Caenorhabditis elegans UDP-glucuronosyltransferase (ugt-26)

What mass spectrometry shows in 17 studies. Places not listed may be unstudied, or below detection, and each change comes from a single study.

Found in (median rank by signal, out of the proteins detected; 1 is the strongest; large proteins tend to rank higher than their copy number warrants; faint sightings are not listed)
  intestine	#610 of 2100 (1 study)
  whole animal	#1400 of 5500 (2 studies, 1300 to 1400)
  whole body	#1800 of 5100 (4 studies, 670 to 2900)
  adult worm	#1300 of 2100 (1 study)
  whole organism	#2100 of 4500 (5 studies, 1500 to 3300)
  young adult	#2300 of 5200 (2 studies, 2000 to 2600)

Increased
  single whole adult Caenorhabditis elegans worms | adult day 10 vs adult day 1 | 3.6-fold (n=10)
  single whole adult Caenorhabditis elegans worms | adult day 5 vs adult day 1 | 5-fold (n=11)
  whole L1 larvae of Caenorhabditis elegans (wild type N2) | UV-B (60 mJ/cm2, 6 h) vs mock treatment | 2.5-fold (n=5)
  whole L1 larvae of Caenorhabditis elegans lin-52(n771) mutants | UV-B (60 mJ/cm2, 6 h) vs mock treatment | 3.6-fold (n=5)
  insoluble protein aggregates from Caenorhabditis elegans | day 6 vs day 0, wild type | 2.3-fold (n=3)
  whole adult C. elegans worms | day 5 vs day 1 of adulthood, wild type | 3.3-fold (n=4)
  whole adult C. elegans worms | day 15 vs day 1 of adulthood, wild type | 7.1-fold (n=4)
  whole adult Caenorhabditis elegans worms fed E. coli HT115 | tif-1A RNAi vs control RNAi at adult day 12 | 1.8-fold (n=5)
  1-day-old adult Caenorhabditis elegans wild-type worms | cisplatin (300 ug/ml, 6 h) vs untreated | 1.8-fold (n=4)
  1-day-old adult Caenorhabditis elegans sek-1 mutant worms | cisplatin (300 ug/ml, 6 h) vs untreated, in sek-1 mutants | 1.5-fold (n=4)

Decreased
  whole Caenorhabditis elegans worms | ufd-3 mutant vs wild type | 3.5-fold (n=3)
  whole adult C. elegans worms | daf-2(e1370) vs wild type, both at day 15 of adulthood | 2.2-fold (n=4)
  whole 4-day-old adult Caenorhabditis elegans EG1285 unc-47p::GFP GABAergic reporter worms | 200 µg/mL silica nanoparticles vs water mock control | 2.9-fold (n=6)
  whole wild-type Caenorhabditis elegans worms grown on E. coli | metformin (100 mM) vs untreated, in wild-type worms | 1.6-fold (n=3)

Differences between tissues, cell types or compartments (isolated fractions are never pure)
  Caenorhabditis elegans | gonad vs intestine, single-worm tissue | 24-fold lower (n=6)
  Caenorhabditis elegans | gonad vs intestine, tissue pooled from five worms | 630-fold lower (n=4)
  Caenorhabditis elegans | gonad vs intestine | quantified only in intestine (n=3)